Zinc finger protein 467 (ZNF467), Homo sapiens [Q7Z7K2]

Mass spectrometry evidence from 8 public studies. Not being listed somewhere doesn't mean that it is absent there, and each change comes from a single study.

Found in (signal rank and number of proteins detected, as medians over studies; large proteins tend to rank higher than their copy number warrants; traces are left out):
  Merkel cell carcinoma xenograft tumor (Homo sapiens with Mus musculus)	no. 6300 of 11000 (1 study)

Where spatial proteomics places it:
  nucleus	NCI-H1975 cells

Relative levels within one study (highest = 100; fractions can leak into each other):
  MCF7 cells 100, HCC1419 cells 92, T47D cells 75, HCC1143 cells 68, down to HCC38 cells 28

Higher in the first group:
  human MCF7 breast cancer cells; STARD7 shRNA knockdown vs control shRNA: 3.1-fold (n=3)
  human MCF7 breast cancer cells; tamoxifen-resistant (TAMR) vs parental, both serum-starved and unstimulated: 2.6-fold (n=3)
  human PANC-1 pancreatic cancer cells; RMC-7977 (24 h) vs DMSO: 2.8-fold (n=3)

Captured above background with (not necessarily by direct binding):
  His6-tagged bait pull-downs on m-IMAC columns from human MCF-7 cell lysate; His6-Max pull-down vs His6-GFP control pull-down: 6.3-fold (n=3, technical repeats)

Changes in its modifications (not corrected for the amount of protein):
  S14 phosphorylation (Q7Z7K2): human HaCaT cells; 10% serum (10 min) vs untreated: 20-fold lower (n=4)
  S344 phosphorylation (Q7Z7K2): human ML-1 cells; 10% serum (10 min) vs untreated: 1.7-fold higher (n=4)